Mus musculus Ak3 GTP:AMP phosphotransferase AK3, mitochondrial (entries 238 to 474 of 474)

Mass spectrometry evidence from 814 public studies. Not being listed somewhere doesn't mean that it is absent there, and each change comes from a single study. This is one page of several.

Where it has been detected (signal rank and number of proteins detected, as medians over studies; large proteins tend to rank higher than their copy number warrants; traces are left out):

cecal contents (microbial community with Mus musculus): rank 950 of 1800 (1 study)
calvarial osteoblasts: rank 1600 of 4800 (1 study)
cornea: rank 760 of 1100 (1 study)
blood progenitor cells: rank 2100 of 8300 (1 study)
skin: rank 1200 of 2600 (3 studies, 680 to 1200)
quadriceps muscle: rank 1300 of 3100 (3 studies, 610 to 1400)
MH22a cells: rank 1800 of 6300 (1 study)
C2C12 myoblasts: rank 960 of 1700 (1 study)
activated B cells: rank 2100 of 7800 (2 studies, 2000 to 2100)
cardiac endothelial cells: rank 1100 of 2100 (1 study)
medial forebrain bundle: rank 920 of 1500 (1 study)
bone marrow pro/pre-B cells: rank 1600 of 4200 (1 study)
cerebral microvessels: rank 1200 of 2300 (1 study)
brainstem: rank 1400 of 3300 (1 study)
cytotoxic T cells: rank 2000 of 6600 (5 studies, 1300 to 2400)
NSC-34 cells: rank 2000 of 6300 (1 study)
BMA3.1A7 cells: rank 1900 of 5500 (1 study)
embryonic fibroblasts: rank 1800 of 5300 (24 studies, middle half 1200 to 2200)
naive CD8+ T cells: rank 1700 of 4700 (2 studies, 1400 to 2100)
primary myoblasts: rank 1800 of 5000 (2 studies, 1200 to 2400)
fetal liver HSPCs: rank 1600 of 3800 (1 study)
forebrain excitatory neurons: rank 1800 of 4700 (1 study)
alveolar macrophages: rank 1700 of 4000 (1 study)
triceps brachii muscle: rank 1200 of 2000 (1 study)
GT1-7 cells: rank 1700 of 3700 (1 study)
pulmonary artery smooth muscle cells: rank 1300 of 2200 (1 study)
RIL-175 cells: rank 1200 of 1900 (1 study)
RAW264.7 cells (Mus musculus with Streptococcus suis): rank 1500 of 2800 (1 study)
muscle stem cells: rank 2100 of 5900 (2 studies, 750 to 3500)
lung neutrophils: rank 1800 of 4000 (2 studies, 940 to 2600)
Hoxb8 progenitor cells: rank 2000 of 4800 (1 study)
neuroblastoma tumor: rank 2600 of 8200 (2 studies, 1600 to 3600)
Th17 cells: rank 2000 of 4600 (2 studies, 1800 to 2100)
CLU177 cells: rank 1900 of 4100 (1 study)
muscle satellite cells: rank 1600 of 2700 (1 study)
IMG microglial cells: rank 2600 of 7700 (2 studies, 2400 to 2900)
urine: rank 1300 of 2000 (1 study)
bone marrow-derived macrophages (Mus musculus with Mycobacterium avium): rank 1400 of 2100 (1 study)
E0771 cells: rank 2400 of 6000 (1 study)
Th2 cells: rank 2700 of 7200 (2 studies, 1700 to 3600)
reticulocytes: rank 1600 of 2500 (1 study)
podocytes: rank 2400 of 5500 (2 studies, 990 to 3700)
γδT17 cells: rank 2500 of 6100 (1 study)
osteoclasts: rank 1900 of 3400 (1 study)
spinal cord macrophages: rank 3000 of 8400 (1 study)
MIN6 cells: rank 3000 of 8300 (1 study)
T-cell blasts: rank 2200 of 4100 (1 study)
blood myeloid cells: rank 2600 of 6000 (1 study)
spermatogonia: rank 3000 of 7300 (1 study)
LM3 cells: rank 2700 of 5800 (1 study)
neocortex: rank 2600 of 5100 (1 study)
lens: rank 2000 of 3100 (2 studies)
peripheral nerve: rank 2000 of 2900 (1 study)
tenocytes: rank 3000 of 6200 (1 study)
MutuDC cells: rank 3100 of 6400 (1 study)
ML-1 cells: rank 3300 of 7000 (1 study)
head: rank 3000 of 5800 (1 study)
naive CD4+ T cells: rank 2500 of 3800 (2 studies, 2000 to 3100)
embryo: rank 3100 of 5700 (1 study)
Hoxb8-derived neutrophils: rank 2700 of 3900 (1 study)
lineage-negative bone marrow cells: rank 2700 of 4000 (1 study)
retinal progenitor cells: rank 3100 of 4700 (1 study)
embryonic stem cells: rank 3600 of 6600 (8 studies, middle half 2400 to 4000)
hippocampal graft (Homo sapiens with Mus musculus): rank 4000 of 7600 (1 study)
pluripotent stem cells: rank 3900 of 7000 (1 study)
round spermatids: rank 3400 of 5200 (1 study)
mini-oocytes: rank 3700 of 6000 (1 study)
mammary xenograft tumor (Homo sapiens with Mus musculus): rank 4900 of 8100 (1 study)

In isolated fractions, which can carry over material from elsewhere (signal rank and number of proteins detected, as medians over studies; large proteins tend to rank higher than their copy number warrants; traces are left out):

kidney, nuclear extract: rank 82 of 7200 (1 study)
brown adipocytes, mitochondria: rank 84 of 3200 (1 study)
liver, nuclear extract: rank 120 of 6500 (1 study)
brain microvessels, microvascular fragments: rank 190 of 9100 (1 study)
liver, cytoplasm: rank 220 of 6600 (1 study)
kidney tubular epithelial cells, mitochondria: rank 110 of 1400 (1 study)
mesothelial cells, membranes: rank 240 of 6000 (1 study)
liver, mitochondria: rank 150 of 1600 (9 studies, middle half 100 to 160)
kidney, mitochondria: rank 130 of 1100 (2 studies, 120 to 150)
brown adipose tissue, mitochondria: rank 130 of 1100 (7 studies, 110 to 220)
lung, nuclear extract: rank 340 of 7400 (1 study)
primary hepatocytes, insoluble fraction: rank 210 of 2200 (1 study)
brain, mitochondria: rank 240 of 2400 (3 studies, 230 to 320)
lung, soluble fraction: rank 210 of 1900 (1 study)
pancreas, peptide fraction (molecular weight cut-off filtrate): rank 110 of 510 (1 study)
intestinal organoids, mitochondria: rank 260 of 2700 (1 study)
heart, decellularized extracellular matrix: rank 270 of 2600 (1 study)
small intestinal epithelial cells, membranes: rank 450 of 6400 (1 study)
liver, extracellular matrix: rank 300 of 2800 (1 study)
heart, membranes: rank 420 of 4900 (1 study)
heart, mitochondria: rank 200 of 1100 (11 studies, middle half 160 to 230)
hepatic stellate cells, membranes: rank 380 of 3900 (1 study)
lung, insoluble fraction: rank 270 of 2000 (1 study)
skeletal muscle, mitochondria: rank 200 of 1000 (1 study)
brain, synaptoneurosomes: rank 490 of 4300 (1 study)
kidney, extracted fraction: rank 360 of 2300 (1 study)
cerebral cortex, synaptic membranes: rank 260 of 1100 (1 study)
cerebral cortex, synaptoneurosomes: rank 600 of 5500 (2 studies, 340 to 860)
C2C12 cells, cytoplasm: rank 710 of 6900 (1 study)
gastrocnemius muscle, soluble fraction: rank 570 of 4300 (1 study)
hippocampus, P2 membrane fraction: rank 470 of 2900 (1 study)
brain and spinal cord, myelin: rank 580 of 4400 (1 study)
dental epithelium, nucleus: rank 400 of 2000 (1 study)
liver, membranes: rank 540 of 3500 (1 study)
primary hepatocytes, culture medium: rank 520 of 2900 (1 study)
skeletal muscle, soluble fraction: rank 580 of 3100 (1 study)
liver, extracellular vesicles: rank 400 of 1400 (1 study)
cerebral cortex, synaptosomes: rank 880 of 6400 (2 studies, 750 to 1000)
hippocampus, synaptosomes: rank 700 of 3900 (6 studies, 160 to 960)
synaptosomes: rank 540 of 2300 (2 studies, 410 to 660)
striatum synaptosomes, synaptosomes: rank 570 of 2500 (1 study)
gonadal white adipocytes, culture medium: rank 940 of 6900 (1 study)
brain, synaptic vesicles: rank 640 of 3100 (1 study)
astrocytes, culture medium: rank 700 of 3400 (1 study)
inferior colliculus, synaptosome-enriched P2 fraction: rank 820 of 4700 (1 study)
striatum, synaptic membranes: rank 640 of 2700 (2 studies, 610 to 680)
heart left ventricle, soluble fraction: rank 770 of 3800 (1 study)
bone marrow, membranes: rank 1200 of 8500 (1 study)
cortical neuron soma, soma: rank 1000 of 5800 (1 study)
iKras PDAC cells, RNA-bound proteins (OOPS interface): rank 720 of 2600 (1 study)
striatum, synaptosomes: rank 1300 of 7800 (1 study)
frontal cortex, synaptosomes: rank 790 of 2800 (1 study)
embryonic fibroblasts, membranes: rank 940 of 3700 (1 study)
brain, membranes: rank 980 of 3400 (3 studies, 200 to 1400)
pluripotent stem cells, chromatin: rank 1300 of 5600 (1 study)
pancreas, soluble fraction: rank 1200 of 4000 (1 study)
cortical neuron neurites, neurites: rank 1300 of 4500 (1 study)
hippocampus, cytosol: rank 2200 of 7800 (1 study)

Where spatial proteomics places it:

mitochondrion: cortical neurons, primary neurons, liver, E14TG2a cells, RAW264.7 cells

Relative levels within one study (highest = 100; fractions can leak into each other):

liver mitochondria 100, kidney mitochondria 66, brown adipose tissue mitochondria 42, heart mitochondria 25
left ventricle 100, right ventricle 84, left atrium 36, right atrium 35
mesangial cells 100, glomerular endothelial cells 41, podocytes 32
liver 100, kidney 78, brain 33
kidney 100, lung 64, thymus 8, spleen 6
liver 100, kidney 78, brain 29
liver 100, kidney 75, heart 65, stomach 53, down to skeletal muscle 14
dorsal spinal cord 100, sciatic nerve 91, dorsal root ganglion 62, paw skin 43
fractions of 4T1 cells: motile vesicles 100, blebbisomes 74, 2800 g pellet 25, large extracellular vesicles 10, down to small extracellular vesicles 2

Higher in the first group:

trametinib plus nintedanib (3 days) vs untreated [secreted proteins in concentrated culture supernatant of mouse 9091 pancreatic cancer cells]: 5.7× (n=3)
trametinib plus nintedanib (7 days) vs untreated [secreted proteins in concentrated culture supernatant of mouse 9091 pancreatic cancer cells]: 5.7× (n=3)
quizartinib (24 h) vs untreated [mouse Ba/F3 cells expressing FLT3-ITD with the insertion in the tyrosine kinase domain]: 1.6× (n=4)
4 weeks vs 1 week of age [brain of C57BL/6J mice]: 1.9× (n=9)
12 weeks high-fat diet vs chow diet, in wild type [brown adipose tissue of mice]: 1.7× (n=4)
PD184352 (2 uM) vs no inhibitor, both GP33-stimulated for 24 h [CD8 T cells sorted from lymph nodes of P14 TCR-transgenic mice after in vitro peptide stimulation]: 1.5× (n=3)
CYLD-deficient vs wild-type, day 3 of reprogramming [mouse embryonic fibroblasts and early iPSC colonies during reprogramming with Yamanaka factors]: 1.6× (n=3)
day 3 vs day 0 of reprogramming, wild-type [mouse embryonic fibroblasts and early iPSC colonies during reprogramming with Yamanaka factors]: 1.8× (n=3)
day 3 vs day 0 of reprogramming, CYLD-deficient [mouse embryonic fibroblasts and early iPSC colonies during reprogramming with Yamanaka factors]: 1.6× (n=3)
serum/LIF steady state vs 2iL ground state [mouse E14Tg2a embryonic stem cells]: quantified only in SL steady state (n=3)
2iL to serum/LIF for 7 days vs 2iL [mouse E14Tg2a embryonic stem cells]: quantified only in SL day 7 (n=3)
Ctu1 knockout vs control, both with 50 nM rapamycin [mouse EPP2 pancreatic cancer cells with doxycycline-induced Cas9]: 1.6× (n=5)
96 h vs 0 h [mouse embryonic stem cell-derived gastruloids]: 1.7× (n=3)
120 h vs 0 h [mouse embryonic stem cell-derived gastruloids]: 1.8× (n=3)
72 h vs 0 h [mouse embryonic stem cell-derived gastruloids]: 1.8× (n=3)
Ant1 knockout vs wild type [hearts of C57BL/6J mice]: 1.9× (n=3)
differentiated enterocyte-like state (Wnt inhibition with IWP-2) vs crypt-like state (Wnt stimulation with CHIR99021) [mini-gut organoids grown from mouse Lgr5+ intestinal stem cells in Matrigel]: 1.8× (n=3)
differentiated (Wnt inhibition, IWP-2) vs crypt-like (Wnt stimulation, CHIR99021) [mini-gut organoids grown in Matrigel from mouse Lgr5+ intestinal stem cells]: 1.8× (n=3)
4 weeks vs 1 week of age [kidney of C57BL/6J mice]: 3.1× (n=10)
AML1-ETO-driven vs MLL-AF9-driven leukemia [leukemia stem cell-enriched GFP+Kit+ bone marrow cells from mice transplanted with LSK cells transduced with an oncogene]: 2.8× (n=4)
NPLC0393 vs no NPLC0393, both with CCl4 [liver of male C57BL/6 mice]: 1.6× (n=3)
4 weeks vs 1 week of age [liver of C57BL/6J mice]: 2.6× (n=10)
tirapazamine-resistant subline (kept in 5 µM tirapazamine) vs parental line [mouse MH22a hepatoma cells]: 1.3× (n=3)
overfeeding-induced obesity vs ad libitum obesity [conditioned medium from ex vivo cultured perigonadal adipose tissue of adult male C57BL/6J mice]: 2× (n=5)
early diplotene vs late pachytene spermatocytes [sorted male germ cells from mouse testis]: 2× (n=3)
cold (5 °C) vs thermoneutral (30 °C), 3 weeks [subcutaneous white adipose tissue of male C57BL/6J mice]: 2.3× (n=5)
smooth muscle-specific LRP1 knockout vs wild type [superior mesenteric artery of 14-week-old mice]: 1.5× (n=4)
human aromatase overexpression (AROM+) vs wild type [testis of 11-month-old male mice]: 1.8× (n=3)
Mov10l1 conditional knockout vs littermate control [testes of adult mice]: 1.5× (n=5)
HDAC1 knockout vs wild type, under classical Th2 polarisation [in vitro polarised CD4+ T cells from spleen and lymph nodes of mice]: 1.4× (n=4)
exercise training vs sedentary [triceps muscle of mice]: 1.5× (n=5)
5% protein vs 20% protein diet, both high-carbohydrate, wild type [white adipose tissue of mice]: 1.8× (n=4)

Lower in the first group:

high-fat diet vs regular chow diet, 3 months [aorta of Ldlr-deficient mice]: 1.6× (n=4)
high-fat diet vs regular chow diet, 6 months [aorta of Ldlr-deficient mice]: 1.8× (n=4)
LPS + IL-4 stimulation vs naive [primary B cells from mouse lymph nodes, activated in culture]: 1.5× (n=3)
activated vs naive [primary B cells from mouse lymph nodes]: 2.1× (n=3)
LPS and IL-4 (24 h) vs naive [CD19+ B cells sorted from lymph nodes of adult C57BL/6 mice]: 1.8× (n=3)
anti-CD40 + IL-4 (40 h) vs naive [B cells purified from lymph nodes of adult C57BL/6 mice]: 2.2× (n=3)
anti-IgM (40 h) vs naive [B cells purified from lymph nodes of adult C57BL/6 mice]: 2× (n=3)
anti-IgM + anti-CD40 (40 h) vs naive [B cells purified from lymph nodes of adult C57BL/6 mice]: 2.3× (n=3)
anti-IgM + anti-CD40 + IL-4 (40 h) vs naive [B cells purified from lymph nodes of adult C57BL/6 mice]: 1.9× (n=3)
anti-IgM + IL-4 (40 h) vs naive [B cells purified from lymph nodes of adult C57BL/6 mice]: 1.7× (n=3)
Compound 27 Elovl1 inhibitor (7 days) vs vehicle [membrane fraction of bone marrow cells from INR leukemic mice co-cultured with bone marrow endothelial cells]: 2.4× (n=3)
chronic inflammation vs control, in CD11b-low precursors [Ly6C-high CD11b-low monocytes (homeostatic osteoclast precursors) sorted from bone marrow of mice]: 1.6× (n=4)
CD3/CD28 stimulation for 48 h vs not stimulated, Foxk1 knockout [CD8+ T cells from wild-type mice]: 3.1× (n=4)
neonatal vs normal-hearing adult [cochleae of male BALB/c mice vs cochleae of adult male BALB/c mice]: 1.8× (n=3)
DSS colitis day 10 vs healthy [decellularized extracellular matrix of colon from mice]: 2.7× (n=5)
DSS colitis day 80 vs healthy [decellularized extracellular matrix of colon from mice]: 4.6× (n=5)
wild-type C. rodentium-attached cells (6 dpi) vs uninfected [EpCAM+ colonic epithelial cells sorted from distal colon of C57BL/6 mice]: 2.1× (n=3)
CRM12 C. rodentium-attached cells (6 dpi) vs uninfected [EpCAM+ colonic epithelial cells sorted from distal colon of C57BL/6 mice]: 1.8× (n=3)
Usp30 knockout vs wild type, IL-2 maintained [in vitro activated cytotoxic T lymphocytes from mouse, maintained in IL-2]: 1.7× (n=4)
Usp30 knockout vs wild type, both restimulated with anti-CD3 for 4.5 h [in vitro activated cytotoxic T lymphocytes from mouse, maintained in IL-2]: 1.6× (n=4)
8 weeks high-fat diet vs 8 weeks regular chow [epididymal visceral white adipose tissue of mice]: 2.2× (n=5)
4 weeks high-fat diet then 4 weeks chow vs 8 weeks regular chow [epididymal visceral white adipose tissue of mice]: 2.5× (n=5)
AAV wild-type Rbm20 vs PBS, in wild-type mice [hearts of mice]: 1.3× (n=4)
Pam3CSK4 priming then transfected Kdo2-lipid A vs untreated [immortalized bone-marrow-derived macrophages from mice]: 2.1× (n=3)
Pam3CSK4 priming then transfected lipid IVa vs untreated [immortalized bone-marrow-derived macrophages from mice]: 3.6× (n=3)
wild-type Citrobacter rodentium infection vs uninfected [intestinal epithelial cells isolated from the colon of mice]: 1.7× (n=2)
unilateral ureteral obstruction vs sham operation [kidney of adult mice]: 3.3× (n=5)
CCl4 vs olive oil control [liver of male C57BL/6 mice]: 1.5× (n=3)
MYC-driven hepatocellular carcinoma (MYC on) vs normal liver (MYC off) [liver of LAP-tTA/tetO-MYC mice]: 2.4× (n=9)
NRF1 knockout vs control [liver of adult C57BL/6 mice]: 1.6× (n=12)
advanced NASH (fibrotic) vs normal [liver of mice]: 1.6× (n=8)
hepatocyte-specific Atg7 knockout vs control [cytoplasmic fraction of livers from 3-month-old C57BL/6 mice]: 1.7×
hepatocyte Atg7 knockout with p62 S351A vs control [cytoplasmic fraction of livers from 3-month-old C57BL/6 mice]: 1.5×
24 h activation with anti-CD3/CD28 vs resting, young mice [naive CD4+ T cells purified from spleens of mice]: 2× (n=3)
valinomycin vs vehicle [mouse NIH-3T3 fibroblasts]: 5.5× (n=3)
proximal tubule megalin deletion vs Cre-negative control, before cardiac arrest and CPR [24 h urine collections from adult LRP2(fl/fl);apoE-Cre mice]: 3.1× (n=2)

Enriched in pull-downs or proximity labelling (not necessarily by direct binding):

Twinkle-K320E-APEX2 vs empty vector [APEX2 proximity-labelling streptavidin pull-downs from mouse C2C12 myoblasts]: quantified only in K320E-APEX2 (n=3)
photocatalyst CAT-S labeling vs no-catalyst control [streptavidin pull-downs of mitochondrial proximity-labeled proteins from dissociated kidney cells of healthy C57BL/6 mice]: 4.2× (n=3)
SSBP1 antibody vs PABPC1 antibody [antibody-guided proximity-labeling pull-downs from mouse RAW264.7 macrophage cells]: 3.5× (n=3)

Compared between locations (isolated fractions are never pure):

MoVes vs small EVs [extracellular vesicles from mouse 4T1 breast cancer cells]: 47× higher (n=3)
MoVes vs large EVs [extracellular vesicles from mouse 4T1 breast cancer cells]: 8.7× higher (n=3)
MDVs vs parental mitochondria, PINK1 wild-type [Mus musculus brain]: 6.5× lower (n=3)
pericentric heterochromatin vs whole nuclei, brain [Mus musculus brain]: quantified only in brain nuclei (n=3)
brain capillary fraction vs whole brain lysate [Mus musculus]: 1.7× higher (n=4)
isolated brain endothelial cells vs full brain tissue [Mus musculus]: 4× higher (n=4)
cerebellum vs hippocampus, males [Mus musculus synaptic membranes]: 1.9× higher (n=4)
GFP-positive interneurons vs GFP-negative cells, both from sham mice [Mus musculus]: 1.7× lower (n=6)
dorsal spinal cord vs dorsal root ganglia [Mus musculus]: 1.6× higher (n=6)
heart vs brown adipose tissue [Mus musculus mitochondria]: 1.5× lower (n=5)
kidney vs brain [Mus musculus]: 2.3× higher (n=2)
kidney vs brain [Mus musculus]: 2.7× higher (n=2)
left atrium vs left ventricle [heart tissue of mice]: 2.8× lower (n=3)
Lgr5-high cells vs Lgr5-low cells [Mus musculus]: 2× lower (n=12)
liver vs heart [Mus musculus mitochondria]: 3.6× higher (n=5)
liver vs brain [Mus musculus]: 3× higher (n=2)
pericentric heterochromatin vs whole nuclei, liver [Mus musculus liver]: quantified only in liver nuclei (n=3)
liver vs brain [Mus musculus]: 3.5× higher (n=2)
lung vs kidney [Mus musculus]: 1.8× lower (n=3)
lung vs liver, ZT7 [Mus musculus nuclear extract]: 1.8× lower (n=3)
lung vs liver, ZT10 [Mus musculus nuclear extract]: 3.7× lower (n=3)
mesangial cells vs endothelial cells [Mus musculus]: 2.2× higher (n=5)
pDC vs cDC2 [Mus musculus]: 2.9× higher (n=4)
outer nuclear layer vs photoreceptor segments, in control mice [Mus musculus]: 5× lower (n=6)
right atrium vs right ventricle [heart tissue of mice]: 2.4× lower (n=3)
epithelial cell-enriched fraction vs whole jejunum tissue [Mus musculus]: 1.9× higher (n=9)
exosomes vs parental cell lysate [Mus musculus T-cell blasts]: 2.6× higher (n=3)
TIS vs parental cell lysate [Mus musculus T-cell blasts]: 2.3× higher (n=3)

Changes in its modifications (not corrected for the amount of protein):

S37 phosphorylation (Q9WTP7): dexamethasone vs untreated, both insulin-stimulated [mouse 3T3-L1 adipocytes differentiated in culture]: 3.2× higher (n=4)
S37 phosphorylation (Q9WTP7): dexamethasone vs untreated, both unstimulated [mouse 3T3-L1 adipocytes differentiated in culture]: 3.2× higher (n=4)